**Unconventional myosin-If (Myo1f) in Mus musculus**

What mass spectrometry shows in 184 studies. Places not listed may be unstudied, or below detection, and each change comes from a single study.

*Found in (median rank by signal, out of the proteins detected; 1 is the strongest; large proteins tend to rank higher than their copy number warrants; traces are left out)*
* lung neutrophils: no. 140 of 4000 (2 studies, 130 to 140)
* bone marrow inflammatory monocytes: no. 180 of 6700 (1 study)
* preosteoclasts: no. 190 of 5600 (1 study)
* bone marrow neutrophils: no. 180 of 3700 (4 studies, 150 to 420)
* blood basophils: no. 250 of 3700 (1 study)
* bone marrow monocytes: no. 320 of 4100 (1 study)
* blood myeloid cells: no. 430 of 6000 (1 study)
* synovial fluid: no. 250 of 2000 (1 study)
* kidney glomerulus: no. 570 of 8800 (1 study)
* Hoxb8-derived neutrophils: no. 400 of 3900 (1 study)
* tendon: no. 300 of 2300 (1 study)
* spinal cord macrophages: no. 640 of 8400 (1 study)
* bone marrow-derived macrophages: no. 440 of 3600 (13 studies, middle half 380 to 560)
* bone marrow-derived dendritic cells (Mus musculus with Murine coronavirus): no. 380 of 2600 (1 study)
* Hoxb8-derived macrophages: no. 540 of 5100 (2 studies, 460 to 630)
* dorsal root ganglion macrophages: no. 330 of 1900 (1 study)
* alveolar macrophages: no. 510 of 4000 (1 study)
* lineage-negative bone marrow cells: no. 510 of 4000 (1 study)
* cecal submucosal edema: no. 390 of 2100 (1 study)
* induced regulatory T cells: no. 550 of 3800 (1 study)
* N9 microglia: no. 720 of 6300 (1 study)
* bone marrow-derived dendritic cells: no. 510 of 2900 (2 studies, 430 to 580)
* AML cells: no. 720 of 5600 (1 study)
* bone marrow-derived macrophages (Mus musculus with Mycobacterium avium): no. 510 of 2100 (1 study)
* γδT17 cells: no. 880 of 6100 (1 study)
* forearm bone: no. 910 of 6400 (1 study)
* blood progenitor cells: no. 1000 of 8300 (1 study)
* pelvis: no. 950 of 6100 (1 study)
* peritoneal macrophages: no. 1000 of 6800 (1 study)
* calvaria: no. 830 of 4600 (1 study)
* peritoneal exudate cells: no. 920 of 4700 (1 study)
* bone marrow: no. 910 of 4400 (4 studies, 580 to 1000)
* femur: no. 1100 of 6200 (1 study)
* peritoneal mast cells: no. 980 of 4700 (1 study)
* natural killer cells: no. 990 of 4600 (2 studies, 910 to 1100)
* gonadal white adipocytes: no. 1300 of 7600 (1 study)
* cultured microglia: no. 1300 of 7000 (1 study)
* kidney abscess (Mus musculus with Staphylococcus aureus): no. 700 of 2100 (1 study)
* MutuDC cells: no. 1300 of 6400 (1 study)
* cytotoxic T cells: no. 1400 of 6600 (5 studies, 1100 to 1700)
* splenic red pulp macrophages: no. 1400 of 6400 (1 study)
* IMG microglial cells: no. 1600 of 7700 (2 studies, 1500 to 1600)
* RAW264.7 cells: no. 1300 of 4900 (5 studies, 470 to 2400)
* mast cells: no. 1500 of 6600 (1 study)
* hepatocellular carcinoma tumor: no. 620 of 1100 (1 study)
* immortalized macrophages: no. 1100 of 3400 (2 studies, 810 to 1400)
* BV-2 cells: no. 1600 of 7100 (2 studies, 610 to 2600)
* monocytic MDSCs: no. 840 of 1900 (1 study)
* osteoclasts: no. 1100 of 3400 (1 study)
* immortalized bone marrow-derived macrophages: no. 1400 of 4400 (5 studies, 1000 to 3000)
* CD8+ T cells: no. 1700 of 6500 (10 studies, middle half 1600 to 2600)
* Th2 cells: no. 1800 of 7100 (1 study)
* J774A.1 cells: no. 1700 of 5900 (1 study)
* cortical astrocytes: no. 1800 of 6500 (1 study)
* spleen: no. 1800 of 6600 (11 studies, middle half 1500 to 2400)
* thoracic aorta: no. 2000 of 7900 (1 study)
* microglia: no. 1800 of 6000 (9 studies, middle half 1100 to 2200)
* fetal liver HSPCs: no. 1500 of 3800 (1 study)
* T cells: no. 2000 of 6800 (2 studies, 1800 to 2200)
* BMA3.1A7 cells: no. 2000 of 5500 (1 study)
* CD4+ T cells: no. 2300 of 7100 (5 studies, 1600 to 3800)
* skin: no. 1300 of 2200 (2 studies, 1100 to 1500)
* cortical GFP-negative cells: no. 1800 of 3900 (2 studies, 1600 to 2000)
* saliva: no. 1600 of 2700 (1 study)
* Hoxb8 progenitor cells: no. 2200 of 4800 (1 study)
* Hoxb8-FL cells: no. 1600 of 2600 (1 study)
* intestinal crypts: no. 2100 of 4100 (1 study)
* epididymal white adipose tissue: no. 2500 of 5500 (4 studies, 2000 to 5100)
* visceral adipose tissue: no. 3300 of 8700 (1 study)
* hematopoietic progenitor cells: no. 3000 of 6600 (1 study)
* activated CD4+ T cells: no. 2600 of 4400 (1 study)
* lung: no. 3100 of 6300 (15 studies, middle half 2500 to 4300)
* T-cell blasts: no. 2600 of 4100 (1 study)
* lung tumor: no. 3100 of 5500 (1 study)
* ovary: no. 3200 of 5900 (1 study)
* leukemia stem cells: no. 3300 of 6100 (2 studies, 1400 to 5100)
* ileum: no. 3400 of 6100 (1 study)
* brown adipose tissue: no. 3700 of 7000 (2 studies, 2400 to 5100)
* skeletal muscle: no. 3100 of 4600 (1 study)
* adipose tissue: no. 3800 of 6500 (1 study)
* liver: no. 3600 of 5900 (11 studies, middle half 3300 to 4100)
* brain: no. 4200 of 7900 (2 studies)
* kidney tubules: no. 3800 of 6600 (1 study)
* subcutaneous white adipose tissue: no. 4000 of 6900 (2 studies, 3900 to 4000)
* B cells: no. 4000 of 6800 (2 studies)
* thymus: no. 4400 of 7900 (2 studies, 3900 to 4800)
* forebrain: no. 4300 of 7600 (1 study)
* colon: no. 4500 of 8200 (4 studies, 2200 to 6900)
* subcutaneous adipose tissue: no. 4700 of 8700 (1 study)
* embryonic fibroblasts: no. 4800 of 8200 (3 studies, 2600 to 5300)
* kidney: no. 4600 of 7100 (2 studies, 4500 to 4800)
* colon epithelial cells: no. 4800 of 6800 (1 study)
* glomeruli: no. 6700 of 9700 (1 study)

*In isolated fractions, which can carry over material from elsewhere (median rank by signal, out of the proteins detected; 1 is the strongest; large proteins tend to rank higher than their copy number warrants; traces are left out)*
* splenic dendritic cells, plasma membrane: no. 82 of 1400 (1 study)
* bone marrow neutrophils, neutrophil extracellular traps: no. 340 of 4600 (1 study)
* bone marrow-derived dendritic cells, phagosomes: no. 260 of 2300 (1 study)
* splenic dendritic cells, intracellular compartment: no. 240 of 1500 (1 study)
* spleen, integral membranes: no. 300 of 2200 (1 study)
* bone marrow, cytoplasm: no. 580 of 7300 (1 study)
* bone marrow neutrophils, neutrophil extracellular traps (Mus musculus with SFTS virus): no. 470 of 4200 (1 study)
* T-cell blasts, T-cell immunological synaptosomes: no. 470 of 3300 (1 study)
* T-cell blasts, exosomes: no. 780 of 3500 (1 study)
* RAW264.7 cells, phagosomes: no. 790 of 2800 (1 study)
* bone marrow, membranes: no. 1500 of 8500 (1 study)

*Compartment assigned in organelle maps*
* cytoplasm: liver

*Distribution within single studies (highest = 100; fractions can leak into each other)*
* cultured microglia 100, microglia 51, BV-2 cells 27
* bone marrow 100, spleen 67, lung 21, subcutaneous white adipose tissue 12

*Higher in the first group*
* primary CD4+ T cells from mice transduced with a Foxk1 vector vs primary CD4+ T cells from mice transduced with an empty vector; FOXK1 overexpression vs empty vector, non-stimulated: 2.3x (n=4)
* distal colon of mice; treated vs untreated: 4.2x (n=8)
* forepaws of mice; RDEB vs wild type, 3-4 weeks old: quantified only in RDEB 4 wk (n=3)
* medium conditioned for 24 h by gonadal white adipose tissue adipocytes from high-fat-diet-fed mice; medium from Atg7 knockout adipocytes vs medium from wild type adipocytes, both on high-fat diet: 1.9x (n=4)
* neutrophils differentiated from mouse Hoxb8 cells for 4 days vs mouse Hoxb8 cell-derived progenitors, before differentiation; day 4 neutrophils vs day 0 progenitors, control cells: 9.4x (n=3)
* kidney of mice with hepatocyte-specific Uox deletion and control mice; liver-specific Uox knockout vs control: 2.7x (n=6)
* liver of mice; CDAHFD vs regular chow: 3x (n=6)
* liver of male C57BL/6 mice; CCl4 vs olive oil control: 2x (n=3)
* livers of adult female mice after 24 h fasting; hepatocyte Tsc1 knockout with RagA GTP vs wild type: 1.6x (n=4)
* cytoplasmic fraction of livers from 3-month-old C57BL/6 mice; hepatocyte-specific Atg7 knockout vs control: 5.1x
* cytoplasmic fraction of livers from 3-month-old C57BL/6 mice; hepatocyte Atg7 knockout with p62 S351A vs control: 3.8x
* liver of adult male mice; fast food-mimicking diet vs low-fat diet, both at 22 °C for 24 weeks: 2.6x (n=6)
* liver of mice; high-fat diet vs normal chow diet: 1.6x (n=8)
* lung tissue of mice; bleomycin-induced fibrosis at day 28 vs healthy day 0: 1.8x (n=4)
* lung tissue of mice; bleomycin vs saline, in Vcan heterozygous mice: 1.8x (n=3)
* cultured primary mouse mast cells; IgE and IL-33 vs untreated: 1.5x (n=4)
* pancreas of mice; cerulein-induced acute pancreatitis vs sham: 3.2x (n=6)
* proximal colon of mice; treated vs untreated: 4.7x (n=8)
* sciatic nerve of 4-week-old male mice; spared nerve injury vs sham surgery, 14 days after: 1.7x (n=6)
* back skin of adult mice; imiquimod with vehicle gel vs vehicle gel only: 2.2x (n=6)
* sorted male germ cells from mouse testis; zygotene vs leptotene spermatocytes: 3x (n=3)
* spleen of C57BL/6J mice; 4 weeks vs 1 week of age: 2.6x (n=10)

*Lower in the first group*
* primary B cells from mouse lymph nodes, activated in culture; LPS + IL-4 stimulation vs naive: 8x (n=3)
* primary B cells from mouse lymph nodes; activated vs naive: 6.8x (n=3)
* CD19+ B cells sorted from lymph nodes of adult C57BL/6 mice; LPS and IL-4 (24 h) vs naive: 4.7x (n=3)
* B cells purified from lymph nodes of adult C57BL/6 mice; anti-CD40 (40 h) vs naive: 2.3x (n=3)
* B cells purified from lymph nodes of adult C57BL/6 mice; anti-CD40 + IL-4 (40 h) vs naive: 6.3x (n=3)
* B cells purified from lymph nodes of adult C57BL/6 mice; anti-IgM (40 h) vs naive: 6.5x (n=3)
* B cells purified from lymph nodes of adult C57BL/6 mice; anti-IgM + IL-4 (40 h) vs naive: 48x (n=3)
* conditioned medium (secretome) of cultured wild-type mouse bone marrow-derived macrophages; M1 polarisation vs M0, wild-type macrophages: 2.2x (n=4)
* flow-sorted bone marrow neutrophils of adult mice; Candida albicans infection (5 days) vs PBS injection: 1.6x (n=3)
* CD8+ T cells from wild-type mice; CD3/CD28 stimulation for 48 h vs not stimulated, Foxk1 knockout: 4.7x (n=4)
* immortalized adult-derived mouse microglial (IMG) cells; LPS (24 h) vs untreated, in wild type cells: 1.9x (n=3)
* immortalized adult-derived mouse microglial (IMG) cells; LPS (24 h) vs untreated, in Kdm5b knockout cells: 1.8x (n=3)
* immortalized mouse macrophages (wild type); LPS (6 h) vs untreated: 2.2x (n=3)
* immortalized mouse macrophages (wild type); LPS (24 h) vs untreated: 2.7x (n=3)
* immortalized mouse macrophages with CRISPR MARCKS knockout; LPS (6 h) vs untreated, in MARCKS knockout cells: 2.4x (n=3)
* immortalized mouse macrophages with CRISPR MARCKS knockout; LPS (24 h) vs untreated, in MARCKS knockout cells: 2.3x (n=3)
* liver of male C57BL/6 mice; NPLC0393 vs no NPLC0393, both with CCl4: 1.5x (n=3)
* mouse RAW264.7 macrophage cell line; IFN-γ and LPS (24 h) vs untreated: 2.9x (n=3, technical repeats)
* back skin of adult mice; cligosiban vs vehicle gel, both with imiquimod: 1.5x (n=6)

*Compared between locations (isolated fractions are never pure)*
* Mus musculus; GFP-positive interneurons vs GFP-negative cells, both sham: 2.5x higher (n=6)
* Mus musculus; abscess vs cortex, 4 days post infection: quantified only in Abscess 4 dpi (n=3)
* Mus musculus; pDC vs cDC1: 2.2x lower (n=4)
* Mus musculus; pDC vs cDC2: 2.7x lower (n=4)
* Mus musculus T-cell blasts; TIS vs parental cell lysate: 7.6x higher (n=3)
* Mus musculus T-cell blasts; TIS vs parental cell lysate: 13x higher (n=3)
* Mus musculus T-cell blasts; exosomes vs parental cell lysate: 4.5x higher (n=3)
* Mus musculus; thymus vs spleen: quantified only in spleen (n=3)